# Library-matched metabolites in tissue extracts of the red alga Chondrus crispus from a Maine kelp forest

Chondrus crispus, or Irish moss, is a red seaweed common on rocky shores and in kelp forests of the North Atlantic. Tissue of this alga was collected at a kelp forest site in Maine, extracted, and analysed by liquid chromatography with tandem mass spectrometry. Compounds were named by matching fragment spectra against public spectral libraries, so only a small share of the metabolome gets a name.

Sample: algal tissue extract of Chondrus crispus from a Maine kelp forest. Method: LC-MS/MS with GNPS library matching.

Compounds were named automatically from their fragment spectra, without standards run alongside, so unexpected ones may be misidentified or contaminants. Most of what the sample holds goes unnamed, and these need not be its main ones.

Citrulline
Glycerophosphocholine
Lumichrome
N-Methyltyramine sulfate
Pantothenic acid
Phenylalanine
pyroGlu-Pro

The names are mostly small primary metabolites: amino acids such as phenylalanine and citrulline, the vitamin pantothenic acid, and the membrane lipid breakdown product glycerophosphocholine. Lumichrome is a light-driven breakdown product of riboflavin. Each compound was matched in a single run only, so individual names are tentative.